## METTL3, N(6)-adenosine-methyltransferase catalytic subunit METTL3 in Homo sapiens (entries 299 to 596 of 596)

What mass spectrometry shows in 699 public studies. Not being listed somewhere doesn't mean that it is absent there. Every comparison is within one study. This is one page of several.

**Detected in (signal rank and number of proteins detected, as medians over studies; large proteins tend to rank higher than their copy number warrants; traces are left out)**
* iPSC-derived endothelial cells | no. 3200 of 6700 (1 study)
* HEL92.1.7 cells | no. 3000 of 5800 (1 study)
* low-grade serous ovarian cancer cells | no. 2300 of 3400 (1 study)
* A431 cells | no. 3500 of 8000 (2 studies, 3300 to 3700)
* soleus muscle | no. 3000 of 5800 (1 study)
* NCI-H2030 cells | no. 3000 of 5600 (2 studies, 2400 to 3500)
* HUVEC-CS cells | no. 3000 of 5900 (1 study)
* A1847 cells | no. 2600 of 4400 (1 study)
* U1 cells (Homo sapiens with Human immunodeficiency virus 1) | no. 3200 of 6400 (1 study)
* gastric cancer cell lines | no. 3400 of 7500 (1 study)
* MFM223 and MDA-MB-231 cells | no. 3300 of 6900 (1 study)
* colorectal cancer organoids | no. 3200 of 6300 (2 studies, 2600 to 3700)
* iPSC-derived cortical neurons | no. 3000 of 5500 (2 studies, 2800 to 3100)
* SW620 cells | no. 3300 of 6700 (4 studies, 2300 to 4000)
* UT-7 cells | no. 3100 of 5900 (1 study)
* endometrium | no. 2500 of 4000 (1 study)
* HPAF-II cells | no. 2800 of 4900 (1 study)
* pericytes | no. 3200 of 6500 (1 study)
* bladder cancer cell lines | no. 2800 of 4900 (1 study)
* iPSC-derived cardiomyocytes | no. 3200 of 6400 (4 studies, 2200 to 3800)
* LNCaP cells | no. 3200 of 6300 (5 studies, 2400 to 4000)
* HEK293T cells (Homo sapiens with Severe acute respiratory syndrome coronavirus 2) | no. 2900 of 5200 (1 study)
* T cells | no. 2700 of 4400 (3 studies, 2600 to 3500)
* pancreatic tumor | no. 3700 of 8200 (2 studies, 2500 to 4800)
* pericytes (Homo sapiens with Severe acute respiratory syndrome coronavirus 2) | no. 3300 of 6500 (1 study)
* endothelial cells | no. 2700 of 4300 (1 study)
* H1299 cells | no. 3500 of 7500 (2 studies, 2800 to 4300)
* patient-derived glioblastoma cells | no. 2600 of 4100 (1 study)
* mesenchymal stem cells | no. 3400 of 6900 (2 studies, 2500 to 4200)
* kidney tubular epithelial cells | no. 3900 of 9200 (1 study)
* HMC3 cells | no. 3700 of 8100 (2 studies, 2500 to 4800)
* fibroblasts (Homo sapiens with human cytomegalovirus) | no. 3300 of 6600 (1 study)
* A-498 cells | no. 3500 of 7400 (1 study)
* RPE1 cells | no. 2900 of 5100 (2 studies, 2900 to 3000)
* synovial membrane | no. 3400 of 7000 (1 study)
* PANC-1 cells | no. 3500 of 7200 (4 studies, 2300 to 3900)
* patient-derived tumoroids | no. 3400 of 6600 (1 study)
* iPSC-derived neurons | no. 3400 of 6900 (5 studies, 1900 to 4000)
* MKL-1 cells (Homo sapiens with Merkel cell polyomavirus) | no. 2600 of 3900 (1 study)
* PNT1A cells | no. 3000 of 5300 (1 study)
* iPSC-derived astrocytes (Homo sapiens with JC polyomavirus) | no. 3600 of 7600 (1 study)
* AC16 cells | no. 3400 of 6500 (2 studies, 3300 to 3400)
* LNCaP AI cells | no. 3400 of 6700 (1 study)
* HPNE cells | no. 2900 of 4900 (1 study)
* dentate gyrus | no. 2900 of 4900 (1 study)
* brain microvascular endothelial cells | no. 3400 of 6500 (2 studies, 3300 to 3500)
* cortical organoids | no. 3100 of 5400 (2 studies, 2200 to 3900)
* Ewing sarcoma cells | no. 3600 of 7300 (1 study)
* A549 cells (Homo sapiens with Influenza B virus) | no. 3100 of 5300 (1 study)
* pericytes (Homo sapiens with Human immunodeficiency virus 1 with Severe acute respiratory syndrome coronavirus 2) | no. 3400 of 6500 (1 study)
* LPS141 cells | no. 3500 of 6600 (1 study)
* H4 cells | no. 3100 of 5100 (1 study)
* SK-N-BE(2)-C cells | no. 2900 of 4700 (1 study)
* H441 cells | no. 3800 of 7700 (2 studies, 3600 to 3900)
* liver sinusoidal endothelial cells | no. 3600 of 6800 (1 study)
* Caco-2 cells (Homo sapiens with Severe acute respiratory syndrome coronavirus 2) | no. 3100 of 5100 (4 studies, 2100 to 4000)
* colorectal tumor | no. 3900 of 8000 (2 studies, 3600 to 4200)
* ERα-CALUX cells | no. 3000 of 4700 (1 study)
* Ewing sarcoma xenograft tumors (Homo sapiens with Mus musculus) | no. 3200 of 5600 (1 study)
* BLM cells | no. 3800 of 7700 (1 study)
* aortic smooth muscle cells | no. 3200 of 5300 (1 study)
* enteroids | no. 3500 of 6300 (1 study)
* HBEC3-KT cells | no. 3000 of 4600 (1 study)
* Hs 578T cells | no. 3300 of 5600 (2 studies, 2900 to 3600)
* umbilical vein endothelial cells | no. 3400 of 5900 (3 studies, 2600 to 3900)
* Calu-3 cells (Homo sapiens with Severe acute respiratory syndrome coronavirus 2) | no. 3800 of 7400 (2 studies, 3300 to 4300)
* iPSC-derived astrocytes | no. 3700 of 6900 (2 studies, 2600 to 4700)
* BJ-5ta cells | no. 3500 of 6400 (1 study)
* induced hepatocytes | no. 3400 of 5900 (1 study)
* skin tumor | no. 3600 of 6500 (1 study)
* bronchial epithelial cells (Homo sapiens with Severe acute respiratory syndrome coronavirus 2) | no. 3200 of 5400 (1 study)
* THP-1 macrophages (Homo sapiens with Vaccinia virus) | no. 3800 of 7200 (1 study)
* colon | no. 3400 of 5800 (2 studies, 3300 to 3600)
* MEG-01 cells | no. 3800 of 7300 (2 studies, 3400 to 4300)
* A549-ACE2 cells (Homo sapiens with Severe acute respiratory syndrome-related coronavirus) | no. 3400 of 5700 (1 study)
* THP-1 cells (Homo sapiens with Semliki Forest virus) | no. 3200 of 4900 (1 study)
* jejunal enteroids | no. 3700 of 6700 (1 study)
* KM12SM cells | no. 3700 of 6700 (1 study)
* valve interstitial cells | no. 4000 of 7600 (1 study)
* liver | no. 3700 of 6500 (4 studies, 3200 to 4600)
* OECM-1 cells | no. 3700 of 6700 (1 study)
* iPSC-derived midbrain progenitor cells | no. 3700 of 6700 (1 study)
* CD8+ CAR-T cells | no. 3700 of 6400 (1 study)
* SNU-387 cells | no. 3600 of 6300 (2 studies, 2500 to 4800)
* HFFF-TERT fibroblasts (Homo sapiens with Human betaherpesvirus 5) | no. 3900 of 7000 (2 studies, 3700 to 4000)
* colon mucosa | no. 3200 of 4900 (1 study)
* KMS-34 cells | no. 3200 of 4700 (1 study)
* pancreatic islets | no. 3400 of 5200 (2 studies, 2000 to 4700)
* pancreas | no. 3700 of 6200 (3 studies, 2400 to 3900)
* CD4+ T cells | no. 4100 of 7700 (2 studies, 3400 to 4800)
* JHOC-5 cells | no. 3900 of 6900 (2 studies, 3500 to 4200)
* NIH:OVCAR-3 cells | no. 3300 of 4900 (1 study)
* craniopharyngioma | no. 3400 of 5300 (1 study)
* bronchial epithelial cells (Homo sapiens with Severe acute respiratory syndrome-related coronavirus) | no. 3500 of 5400 (1 study)
* bronchial epithelial cells | no. 3500 of 5500 (1 study)
* white matter | no. 3900 of 6900 (1 study)
* breast | no. 3900 of 6600 (2 studies, 3400 to 4300)
* pancreatic neuroendocrine neoplasm | no. 4000 of 7000 (1 study)
* OVSAHO cells | no. 3400 of 5000 (1 study)
* kidney tubulointerstitium | no. 3900 of 6800 (1 study)
* IMR-90 cells | no. 4100 of 7500 (1 study)
* BE(2)-C cells | no. 4100 of 7400 (1 study)
* AGS cells | no. 3500 of 5300 (3 studies)
* ES-2 cells | no. 3300 of 4800 (1 study)
* NCI-H1975 cells | no. 4300 of 7900 (1 study)
* HFF-1 cells (Homo sapiens with Human betaherpesvirus 5) | no. 3400 of 5100 (1 study)
* microglia | no. 4100 of 7200 (1 study)
* skin fibroblasts | no. 3900 of 6500 (2 studies, 2800 to 5100)
* QBI-293 cells | no. 4100 of 7000 (1 study)
* iPSC-derived microglia | no. 4000 of 6700 (2 studies, 3800 to 4300)
* OE33 cells | no. 3600 of 5500 (1 study)
* testis | no. 3700 of 5700 (1 study)
* endothelial colony forming cells | no. 4500 of 8300 (1 study)
* MRC-5 cells | no. 3800 of 5900 (1 study)
* aortic endothelial cells | no. 4600 of 8600 (1 study)
* brain endothelial cells | no. 4600 of 8500 (1 study)
* midbrain organoids | no. 4000 of 6300 (1 study)
* THP-1 macrophages | no. 3800 of 5600 (3 studies, 3600 to 3800)
* skin organoid epidermis | no. 4200 of 7100 (1 study)
* EGI-1 cells | no. 3800 of 5800 (1 study)
* MRC-5 cells (Homo sapiens with Simian adenovirus Y25 with Severe acute respiratory syndrome coronavirus 2) | no. 3900 of 5900 (1 study)
* LM3 cells | no. 3700 of 5300 (1 study)
* RCC4 cells | no. 4000 of 6300 (1 study)
* exocrine pancreas | no. 3900 of 5800 (2 studies, 3300 to 4500)
* lung endothelial cells | no. 4700 of 8500 (1 study)
* organotypic epidermis | no. 4200 of 6700 (1 study)
* kidney endothelial cells | no. 4700 of 8500 (1 study)
* Calu-3 cells | no. 4400 of 7400 (1 study)
* pancreatic cancer cells | no. 4300 of 7000 (2 studies, 3700 to 4900)
* granulosa cells | no. 3900 of 5700 (1 study)
* KM12L4a cells | no. 3900 of 5600 (1 study)
* exocrine pancreas parenchyma | no. 4000 of 5900 (1 study)
* dermal fibroblasts | no. 4000 of 5900 (3 studies, 2800 to 5800)
* hESC-derived organoids | no. 4400 of 7200 (1 study)
* cardiac organoids | no. 4300 of 6600 (1 study)
* KM12C cells | no. 4400 of 6800 (1 study)
* Mast97 cells | no. 5000 of 8700 (1 study)
* OV231 cells | no. 4500 of 7200 (1 study)
* NCI-H292 cells | no. 4100 of 6000 (1 study)
* cardiac endothelial cells | no. 4900 of 8400 (1 study)
* liver endothelial cells | no. 4900 of 8400 (1 study)
* KCNR cells | no. 5000 of 8700 (1 study)
* MAST109 cells | no. 5000 of 8700 (1 study)
* articular chondrocytes | no. 4700 of 7200 (1 study)
* blood outgrowth endothelial cells | no. 5000 of 8300 (1 study)
* metastatic pancreatic ductal adenocarcinoma tumor | no. 4700 of 7000 (1 study)
* iPSC-derived macrophages | no. 5800 of 9100 (1 study)

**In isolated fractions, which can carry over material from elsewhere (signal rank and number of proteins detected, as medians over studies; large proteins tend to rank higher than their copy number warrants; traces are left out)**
* fibroblasts, nucleus | no. 1900 of 6600 (1 study)
* fibroblasts, nucleus (Homo sapiens with Murine respirovirus) | no. 1900 of 6600 (1 study)

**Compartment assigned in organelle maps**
* nucleus | NCI-H1568 cells, NCI-H1975 cells, NCI-H2009 cells, SGBS preadipocytes
* ribosome | iNeurons

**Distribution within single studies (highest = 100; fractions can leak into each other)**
* induced pluripotent stem cells 100, embryoid bodies 97, foreskin fibroblasts 57
* embryoid bodies 100, embryonic stem cells 98, foreskin fibroblasts 55
* NB4 cells 100, OCI-AML3 cells 100, OCI-AML5 cells 96, MM1 cells 96, down to UT-7 cells 47
* SK-N-AS cells 100, HEK293T cells 54, Jurkat cells 51, CAL-33 cells 48
* Huh7 cells 100, HepG2 cells 83, HuH-1 cells 80, PLC/PRF/5 cells 71, down to SNU-387 cells 14
* SK-MEL-2 cells 100, SK-MEL-147 cells 94, K562 cells 89, NCI-H2030 cells 81, down to NCI-H1975 cells 42
* AsPC-1 cells 100, HPAC cells 85, MIA PaCa-2 cells 65, PANC-1 cells 54, down to SW1990 cells 53
* Huh7 cells 100, HepG2 cells 83, HuH-1 cells 80, PLC/PRF/5 cells 70, down to SNU-387 cells 14
* BT-549 cells 100, MDA-MB-231 cells 44, MCF10A cells 6

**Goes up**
* BT-549 triple-negative breast cancer cells vs non-tumorigenic MCF-10A cells, in human BT-549 breast cancer cells vs human MCF-10A breast epithelial cells: 13× (n=9)
* 3D culture vs 2D culture, in human C3A hepatocellular carcinoma cells: 1.7× (n=3)
* STM METTL3 inhibitor vs DMSO, in secreted proteins in conditioned medium of cultured human cells: 1.6× (n=4)
* STM METTL3 inhibitor vs DMSO, in cultured human cells: 1.4× (n=4)
* CSC-enriched spheroids in serum-free 3D culture vs adherent parental cells in serum-containing medium, in human HCT116 colorectal cancer cells: 1.7× (n=3)
* heat shock vs control, in crude chromatin fraction of human HEK293 cells: 2× (n=3)
* heat shock followed by recovery vs control, in crude chromatin fraction of human HEK293 cells: 1.8× (n=3)
* SDHA knockout vs control, in human HEK293 cells: 1.6× (n=3)
* iPSC 201B7 vs parental dermal fibroblasts, in human induced pluripotent stem cells 201B7 vs human dermal fibroblasts HDF1388 in culture: 2.9× (n=3)
* chronic BRAF-inhibitor resistant vs parental, both DMSO-treated, in human K029A melanoma cells: 2.2× (n=3)
* hepatocellular carcinoma tumor vs adjacent non-tumor tissue, in liver tissue from patients with hepatocellular carcinoma: 2.4× (n=124)
* MDA-MB-231 triple-negative breast cancer cells vs non-tumorigenic MCF-10A cells, in human MDA-MB-231 breast cancer cells vs human MCF-10A breast epithelial cells: 5.3× (n=9)
* CREB knockdown vs control, in human neuroblastoma cells: 1.9× (n=3)
* 5 uM brequinar (7 days) vs DMSO, in human PaTu-8902 pancreatic cancer cells: 1.5× (n=3)

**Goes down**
* 6 Gy irradiation (48 h) vs untreated, in PBRM1 knockout cells, in human 1BR3-hTERT immortalized fibroblasts: 1.5× (n=2)
* PeS-9 (4 µM, 48 h) vs DMSO vehicle, in human 22Rv1 prostate cancer cells: 1.5× (n=3)
* PR8 wild-type influenza A virus infection vs mock, in human A549 cells: 1.5× (n=6)
* osteogenic induction for 14 days vs growth medium (day 0), mock control cells, in human ASC/TERT1 adipose-derived mesenchymal stem cells carrying an empty vector: 1.6× (n=3)
* EBV infection (2 days) vs uninfected, in primary B cells isolated from human peripheral blood and cultured: 1.4× (n=3)
* EBV infection (4 days) vs uninfected, in primary B cells isolated from human peripheral blood and cultured: 1.7× (n=3)
* EBV infection (7 days) vs uninfected, in primary B cells isolated from human peripheral blood and cultured: 1.6× (n=3)
* EBV infection (14 days) vs uninfected, in primary B cells isolated from human peripheral blood and cultured: 1.5× (n=3)
* EBV infection (28 days) vs uninfected, in primary B cells isolated from human peripheral blood and cultured: 1.5× (n=3)
* 96 h after BCR stimulation vs before stimulation, in primary chronic lymphocytic leukemia B cells from peripheral blood of patients, cultured ex vivo: 1.5× (n=6)
* cortical organoids (IDMA medium) vs undifferentiated iPSCs, in 10-week cortical organoids differentiated from human induced pluripotent stem cells vs human induced pluripotent stem cells (UCLiOO017-A-1 line): 6.1× (n=3)
* cortical organoids (BrainPhys medium) vs undifferentiated iPSCs, in 10-week cortical organoids differentiated from human induced pluripotent stem cells vs human induced pluripotent stem cells (UCLiOO017-A-1 line): 33× (n=3)
* 17-AAG vs DMSO, in wild-type cells, in human cultured cell line: 6.2× (n=3)
* orthochromatic stage vs polychromatophilic stage, in FACS-sorted erythroid cells from in vitro differentiation of human CD34+ hematopoietic stem and progenitor cells: 1.5× (n=4)
* YRDC knockdown vs control knockdown, both in high threonine medium, in human GSC456 glioblastoma stem cells: 1.3× (n=4)
* chronic heat stress 39 °C for 4 days vs 37 °C, Hsp90α knockout, in human HEK293T cells: 1.7× (n=3)
* cysteine-free medium vs complete medium (24 h), in human HEK293T cells: 1.7× (n=4)
* narciclasine (24 h) vs DMSO, in human HMC3 microglial cells: 1.5× (n=3)
* Torin2 (24 h) vs DMSO, in human HMC3 microglial cells: 2× (n=3)
* PSTK knockout vs wild type, both treated with BSO, in human HT-1080 cells: 1.6× (n=5)
* Zika virus infection vs mock, in empty-vector control cells, in human Huh7.5 hepatoma cells transduced with lentivirus: 2× (n=4)
* DMAG-17 (3 days) vs untreated, in proliferative early-passage human IMR90 lung fibroblasts: 2.3× (n=3)
* Ngn2-induced neurons (18 days) vs hiPSCs, in human hiPSC-derived Ngn2-induced neurons vs human hiPSCs: 2.4× (n=2)
* day 1 vs day 0 of neuronal differentiation, in H9 human embryonic stem cells differentiating into induced neurons by NGN2 induction: 1.6× (n=2)
* day 2 vs day 0 of neuronal differentiation, in H9 human embryonic stem cells differentiating into induced neurons by NGN2 induction: 1.5× (n=2)
* day 8 vs day 0 of neuronal differentiation, in H9 human embryonic stem cells differentiating into induced neurons by NGN2 induction: 1.4× (n=2)
* ATG12 knockout vs wild type, in day-12 induced neurons derived from human H9 embryonic stem cells: 1.5× (n=3)
* day 14 of neuronal induction vs undifferentiated iPSCs, in human iPSC-derived cells carrying doxycycline-inducible NGN2, cultured feeder-free: 2× (n=3)
* day 60 vs day 5 of maturation, cTnC D65A mutant, in human iPSC-derived cardiomyocytes: 2.9× (n=3)
* day 14 of neuronal differentiation vs undifferentiated iPSCs, in human KOLF2.1J iPSCs differentiated into neurons in culture: 1.7× (n=5)
* day 21 of neuronal differentiation vs undifferentiated iPSCs, in human KOLF2.1J iPSCs differentiated into neurons in culture: 2.2× (n=5)
* day 28 of neuronal differentiation vs undifferentiated iPSCs, in human KOLF2.1J iPSCs differentiated into neurons in culture: 2.7× (n=5)
* day 5 vs day 0 of doxycycline-induced NGN3 differentiation, in human NGN3-inducible iPSC-derived neurons (NGN3m line) differentiated in culture: 1.8× (n=3)
* day 5 vs day 3 of doxycycline-induced NGN3 differentiation, in human NGN3-inducible iPSC-derived neurons (NGN3m line) differentiated in culture: 1.6× (n=3)
* day 4 of differentiation vs day 0 iPSCs, in human Ff-I01 iPSCs differentiated into hepatocyte-like cells in 2D culture: 1.7× (n=2)
* day 7 of differentiation vs day 0 iPSCs, in human Ff-I01 iPSCs differentiated into hepatocyte-like cells in 2D culture: 1.9× (n=3)
* day 9 of differentiation vs day 0 iPSCs, in human Ff-I01 iPSCs differentiated into hepatocyte-like cells in 2D culture: 1.8× (n=3)
* day 11 of differentiation vs day 0 iPSCs, in human Ff-I01 iPSCs differentiated into hepatocyte-like cells in 2D culture: 1.9× (n=3); this study has 3 more such comparisons
* apical-out suspension culture vs Matrigel culture, both in differentiation medium for 6 days, in human jejunal enteroids derived from adult stem cells: 3.3× (n=4)
* tamoxifen-resistant (TAMR) vs parental, both serum-starved and unstimulated, in human MCF7 breast cancer cells: 1.5× (n=3)
* tamoxifen-resistant (TAMR) cells with 4-hydroxytamoxifen vs parental cells in normal medium, in human MCF7 breast cancer cells: 1.7× (n=3)
* palbociclib (7 days) vs DMSO, in serum-containing medium, in human MDA-MB-231 breast cancer cells: 1.4× (n=2)
* day 10 vs day 1 of differentiation, with IGF1, in primary human myotubes differentiated in culture from skeletal muscle myoblasts in serum-free medium: 2.2× (n=4)
* day 18 vs day 0 of neuronal induction, 3D culture, in human ReNcell neural stem cells differentiated into neurons: 1.3× (n=2)
* FB23-2 (8 µM, 24 h) vs DMSO, in patient-derived SU-DIPGXIII diffuse midline glioma cells: 1.9× (n=3)
* Semliki Forest virus infection vs mock, in human THP-1 cells: 2.4× (n=4)
* reconditioning with whole blood vs decellularized, in tissue-engineered human veins: 1.3× (n=15)

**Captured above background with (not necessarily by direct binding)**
* BirA*-TLK2 pull-down vs BirA* alone, in streptavidin pull-downs of biotinylated proteins from human AD-293 cells transiently expressing BirA* fusions, grown with biotin: 3.8× (n=9)
* BirA*-FTO pull-down vs NLS-BirA*, in streptavidin BioID pull-downs from human HEK293 T-REx Flp-In cells: 3.3× (n=4)
* METTL3-BirA* (C-terminal) pull-down vs BirA* alone, in streptavidin BioID pull-downs from human HEK293 T-REx Flp-In cells: 92000× (n=4)
* METTL3-BirA* (C-terminal) pull-down vs NLS-BirA*, in streptavidin BioID pull-downs from human HEK293 T-REx Flp-In cells: 59000× (n=4)
* BirA*-METTL3 (N-terminal) pull-down vs BirA* alone, in streptavidin BioID pull-downs from human HEK293 T-REx Flp-In cells: 63000× (n=4)
* BirA*-METTL3 (N-terminal) pull-down vs NLS-BirA*, in streptavidin BioID pull-downs from human HEK293 T-REx Flp-In cells: 43000× (n=4)
* EYA4-APEX vs cytosolic APEX, in APEX proximity-labelling streptavidin pull-downs from human HEK293 cells expressing mu-opioid receptor: 5.4× (n=3)
* EHMT2-BirA*Flag pull-down vs BirA*Flag alone, in streptavidin pull-downs from human HEK293 cells: 8.8× (n=3)
* BirA*Flag-tLT330 pull-down vs BirA*Flag alone, in streptavidin pull-downs from human HEK293 cells: 2.9× (n=3)
* ARNTL pull-down vs IgG, cells in FBS, in RIME pull-downs from human LNCaP prostate cancer cells: 3.6× (n=4)
* ARNTL pull-down vs IgG, cells treated with enzalutamide for 48 h, in RIME pull-downs from human LNCaP prostate cancer cells: 2.5× (n=4)
* ERα-Flag BAR without doxycycline vs with doxycycline (ERα-Flag silenced), in anti-Flag BAR pull-downs from human MCF7-Tet-Off cells with inducible ERα-Flag: 3.6× (n=3)

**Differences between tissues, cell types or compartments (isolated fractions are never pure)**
* fibroblasts vs iPSCs, in Homo sapiens: 1.7× lower (n=3)
* foreskin fibroblasts vs H9 embryonic stem cells, in Homo sapiens: 1.5× lower (n=3)
* foreskin fibroblasts vs HS980 embryonic stem cells, in Homo sapiens: 1.8× lower (n=3)
* nuclear fraction vs cytoplasmic fraction, in Homo sapiens HEK293F cells: 3.2× higher (n=4)
* microsomes vs cell lysate, in human HEK293T cells expressing cleavable epitope-tagged SEC61b: 1.4× lower (n=3)
* HepG2 cells vs PH5CH hepatocytes, in Homo sapiens: 2.2× higher (n=3)
* HT-29 cells vs iPSCs, in Homo sapiens: 1.4× lower (n=3)
* CD44-negative GLAST-negative oligodendrocyte-like cells vs CD44-positive GLAST-positive astrocyte-like cells, in sorted cells of the IDH1-mutant astrocytoma-derived line LGG275 after growth factor withdrawal: 1.8× higher (n=3)
* liver sinusoidal endothelial cells vs hepatocytes, in Homo sapiens: 3.4× higher (n=3)
* RKO cells vs iPSCs, in Homo sapiens: 1.4× lower (n=3)

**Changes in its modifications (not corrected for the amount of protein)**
* S219 phosphorylation (Q86U44): 10% serum (10 min) vs untreated, in human cardiac myocytes (HCM) in culture: 4× higher (n=4)
* S219 phosphorylation (Q86U44): 10% serum (10 min) vs untreated, in human DLD-1 cells: 1.6× higher (n=4)
* S219 phosphorylation (Q86U44): okadaic acid vs untreated, in human retinal pigment epithelial cells: 1.6× higher (n=3)
* S219 phosphorylation (Q86U44): SCF (8 min) vs untreated, in human skin-derived mast cells cultured from skin: quantified only in SCF 8 min (n=3)
* S243 phosphorylation (Q86U44): MRTX1257 (24 h) vs DMSO, in human NCI-H358 lung cancer cells: 1.4× higher (n=4)
* S243 phosphorylation (Q86U44): MRTX1257 (24 h) vs DMSO, in human MIA PaCa-2 pancreatic cancer cells: 2.4× higher (n=4)
* S30 phosphorylation (Q86U44): 30 min anti-IgM stimulation vs unstimulated, both with DMSO solvent, in human BL-2 Burkitt lymphoma cells: 1.4× lower (n=2)
* S30 phosphorylation (Q86U44): okadaic acid vs untreated, in human retinal pigment epithelial cells: 2.4× higher (n=3)
* S30 phosphorylation (Q86U44): 4 days vs 0 min of differentiation, in human pluripotent stem cells differentiating into cerebral organoids: 1.9× lower (n=4)
* S30 phosphorylation (Q86U44): 8 days vs 0 min of differentiation, in human pluripotent stem cells differentiating into cerebral organoids: 1.8× lower (n=4)
* S350 phosphorylation (Q86U44): 10% serum (10 min) vs untreated, in human ML-1 cells: 1.9× lower (n=4)
* S350 phosphorylation (Q86U44): cisplatin for 24 h vs untreated, V5 control cells, in human OVCAR5 ovarian cancer cells: 1.9× higher (n=4)
* S350 phosphorylation (Q86U44): cisplatin for 24 h vs untreated, V5-CT45 cells, in human OVCAR5 ovarian cancer cells: 2.2× higher (n=4)
* S43 phosphorylation (Q86U44): 10% serum (10 min) vs untreated, in human BT-474 cells: 1.6× higher (n=4)
* S43 phosphorylation (Q86U44): 10% serum (10 min) vs untreated, in human cardiac myocytes (HCM) in culture: 2.2× higher (n=4)
* S43 phosphorylation (Q86U44): 10% serum (10 min) vs untreated, in human DLD-1 cells: 2.2× higher (n=4)
* S43 phosphorylation (Q86U44): orthochromatic stage vs polychromatophilic stage, in FACS-sorted erythroid cells from in vitro differentiation of human CD34+ hematopoietic stem and progenitor cells: 2.1× higher (n=4)
* S43 phosphorylation (Q86U44): Salmonella infection (30 min) vs uninfected, in human HCT116 cells: 1.6× higher (n=3)
* S43 phosphorylation (Q86U44): 10% serum (10 min) vs untreated, in human ML-1 cells: 1.5× higher (n=4)
* S43 phosphorylation (Q86U44): cisplatin for 24 h vs untreated, V5 control cells, in human OVCAR5 ovarian cancer cells: quantified only in V5 cisplatin 24h (n=4)
* S43 phosphorylation (Q86U44): USP7 inhibitor (2 h) vs untreated, in human retinal pigment epithelial cells: 1.4× higher (n=3)
* S43 phosphorylation (Q86U44): DYRK1B-SFB overexpression (doxycycline, 36 h) vs DYRK1B control line, in human RPE1 epithelial cells: 5.3× higher (n=2)
* S43 phosphorylation (Q86U44): DYRK1A(WT)-SFB overexpression vs parental, in human RPE-1 retinal pigment epithelial cells: 1.6× higher (n=4)
* S43 phosphorylation (Q86U44): kinase-dead DYRK1A(K188R)-SFB vs wild-type DYRK1A-SFB overexpression, in human RPE-1 retinal pigment epithelial cells: 1.6× lower (n=4)
* S43 phosphorylation (Q86U44): 2 µM rosiglitazone vs solvent control, in differentiated human SGBS adipocytes at day 12: quantified only in rosiglitazone (n=4)
* S43 phosphorylation (Q86U44): SCF (8 min) vs untreated, in human skin-derived mast cells cultured from skin: 3.8× higher (n=3)
* S43 phosphorylation (Q86U44): SCF (30 min) vs untreated, in human skin-derived mast cells cultured from skin: 2.2× higher (n=3)
* S43 phosphorylation (Q86U44): SCF (8 min) vs untreated, in human skin-derived mast cells cultured from foreskin tissue: 3.8× higher (n=3)
* S43 phosphorylation (Q86U44): SCF (30 min) vs untreated, in human skin-derived mast cells cultured from foreskin tissue: 2.2× higher (n=3)
* S43 phosphorylation (Q86U44): LB-100 (4 µM, 12 h) vs untreated, in human SW-480 colorectal adenocarcinoma cells: 1.9× higher (n=4)
* S50 phosphorylation (Q86U44): HBSS starvation (1 h) vs fed DMEM, in human A549 cells: 2.4× higher (n=6)
* S50 phosphorylation (Q86U44): 30 min anti-IgM stimulation vs unstimulated, both with DMSO solvent, in human BL-2 Burkitt lymphoma cells: 1.9× lower (n=2)
* S50 phosphorylation (Q86U44): orthochromatic stage vs polychromatophilic stage, in FACS-sorted erythroid cells from in vitro differentiation of human CD34+ hematopoietic stem and progenitor cells: 32× higher (n=4)
* S50 phosphorylation (Q86U44): MRTX1257 (24 h) vs DMSO, in human NCI-H358 lung cancer cells: 2.2× higher (n=4)
* S50 phosphorylation (Q86U44): monkeypox virus infection (12 h) vs mock, in human foreskin fibroblast HFF-1 cells: 1.9× lower (n=5)
* S50 phosphorylation (Q86U44): monkeypox virus infection (24 h) vs mock, in human foreskin fibroblast HFF-1 cells: 2.2× lower (n=5)
* S50 phosphorylation (Q86U44): MRTX1257 (24 h) vs DMSO, in human MIA PaCa-2 pancreatic cancer cells: 1.5× higher (n=4)
* S50 phosphorylation (Q86U44): cisplatin for 24 h vs untreated, V5 control cells, in human OVCAR5 ovarian cancer cells: 3.3× higher (n=4)
* S50 phosphorylation (Q86U44): brigatinib (2.5 µM, 24 h) vs untreated, in human OVCAR-8 ovarian cancer cells: 1.4× higher (n=3)
* S50 phosphorylation (Q86U44): copanlisib (24 h) vs vehicle control (24 h), in human pancreatic ductal adenocarcinoma cells: 1.8× higher (n=3)
* S50 phosphorylation (Q86U44): copanlisib plus subasumstat (24 h) vs vehicle control (24 h), in human pancreatic ductal adenocarcinoma cells: 2× higher (n=3)
* S50 phosphorylation (Q86U44): SCF (30 min) vs untreated, in human skin-derived mast cells cultured from skin: 2.8× lower (n=3)
* S50 phosphorylation (Q86U44): SCF (8 min) vs untreated, in human skin-derived mast cells cultured from skin: 3.1× lower (n=3)
* S50 phosphorylation (Q86U44): SCF (30 min) vs untreated, in human skin-derived mast cells cultured from foreskin tissue: 2.8× lower (n=3)
* S50 phosphorylation (Q86U44): 4 days vs 0 min of differentiation, in human pluripotent stem cells differentiating into cerebral organoids: 1.4× higher (n=4)
* S50 phosphorylation (Q86U44): 8 days vs 0 min of differentiation, in human pluripotent stem cells differentiating into cerebral organoids: 1.8× higher (n=4)
* S50 phosphorylation (Q86U44): MRTX1257 (24 h) vs DMSO, in human SW837 colorectal cancer cells: 1.5× higher (n=4)
* S50 phosphorylation (Q86U44): lipid-tethered Siglec-9 glycopolypeptide vs vehicle, both with LPS for 5 min, in CMAS knockout THP-1 macrophages stimulated with LPS: 1.8× lower (n=3)
* S50 phosphorylation (Q86U44): 10 µM L41 (72 h) vs untreated, in human U251 glioblastoma cells: 2.5× lower (n=4)
* S50 phosphorylation (Q86U44): 10 µM ALGERNON (72 h) vs untreated, in human U251 glioblastoma cells: 2.4× lower (n=4)
* S50 phosphorylation (Q86U44): thapsigargin with PERK inhibitor (2 h) vs thapsigargin alone (1 h), in human U2OS cells: 2.6× lower (n=4)
* S58 phosphorylation (Q86U44): 10% serum (10 min) vs untreated, in human BT-474 cells: 110× higher (n=4)
* S58 phosphorylation (Q86U44): 10% serum (10 min) vs untreated, in human DLD-1 cells: 16× higher (n=4)
* T45 phosphorylation (Q86U44): DYRK1A(WT)-SFB overexpression vs parental, in human RPE-1 retinal pigment epithelial cells: 1.5× higher (n=4)
* T45 phosphorylation (Q86U44): kinase-dead DYRK1A(K188R)-SFB vs wild-type DYRK1A-SFB overexpression, in human RPE-1 retinal pigment epithelial cells: 1.4× lower (n=4)